== Protein NBR1 homolog (NBR1) in Arabidopsis thaliana [Q9SB64] ==

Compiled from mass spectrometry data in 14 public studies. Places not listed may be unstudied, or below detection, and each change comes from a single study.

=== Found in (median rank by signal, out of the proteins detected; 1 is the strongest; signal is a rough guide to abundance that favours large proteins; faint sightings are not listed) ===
root [rank 2800 of 7300 (2 studies, 2700 to 2900)]
seed [rank 2900 of 7800 (1 study)]
seedling [rank 2500 of 5400 (3 studies, 2500 to 3100)]
cell suspension culture [rank 2700 of 4800 (1 study)]
cultured cells [rank 2400 of 3500 (1 study)]
whole plant [rank 3700 of 7600 (2 studies, 1700 to 5800)]

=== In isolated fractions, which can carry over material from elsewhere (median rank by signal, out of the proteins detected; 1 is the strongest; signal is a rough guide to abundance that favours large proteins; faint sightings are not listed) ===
seed, monosomes [rank 1400 of 6300 (1 study)]
seed, polysomes [rank 1500 of 5300 (1 study)]

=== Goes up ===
Arabidopsis thaliana plants; carbon starvation vs control with carbon, in atg5 knockout: 1.8x (n=4)
Arabidopsis thaliana plants; nitrogen starvation vs control with nitrogen, in atg5 knockout: 2.2x (n=4)
Arabidopsis thaliana plants; carbon starvation vs control with carbon, in atg7 knockout: 1.9x (n=4)
Arabidopsis thaliana plants; nitrogen starvation vs control with nitrogen, in atg7 knockout: 2x (n=4); this study has 2 more such comparisons

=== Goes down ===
seeds of Arabidopsis thaliana accession Cvi-0; imbibed (48 h) vs after-ripened seeds, monosomal fraction: 3.6x (n=3)

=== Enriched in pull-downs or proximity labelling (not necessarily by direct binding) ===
streptavidin pull-downs from roots of Arabidopsis thaliana seedlings fed biotin; CASP1-TurboID vs cytosolic TurboID: 200x (n=3)
streptavidin pull-downs from roots of Arabidopsis thaliana seedlings fed biotin; CASP1-TurboID vs plasma membrane TurboID (SYP122): 97x (n=3)
anti-HA immunoprecipitates from Arabidopsis thaliana seedlings; 3HA-FBW2 pull-down vs Col-0 control: 3.1x (n=4)
anti-HA immunoprecipitates from Arabidopsis thaliana seedlings; 3HA-FBW2 pull-down in ago1-27 mutant vs Col-0 control: 3x (n=4)
streptavidin pull-downs of biotinylated proteins from Arabidopsis thaliana seedlings expressing TurboID; ERC1-TurboID pull-down vs TurboID alone: 720x (n=3)

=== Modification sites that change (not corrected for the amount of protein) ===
K200 ubiquitination (K-ε-GG) (Q9SB64): 10-day-old Arabidopsis thaliana seedlings; dexamethasone (10 µM, 6 h, VND7 induction) vs mock, in VND7-VP16-GR line: quantified only in VND7 DEX (n=4)
K333 ubiquitination (K-ε-GG) (Q9SB64): 10-day-old Arabidopsis thaliana seedlings; dexamethasone (10 µM, 6 h, VND7 induction) vs mock, in VND7-VP16-GR line: 4.7x higher (n=4)
K702 ubiquitination (K-ε-GG) (Q9SB64): 10-day-old Arabidopsis thaliana seedlings; dexamethasone (10 µM, 6 h, VND7 induction) vs mock, in VND7-VP16-GR line: 2.4x higher (n=4)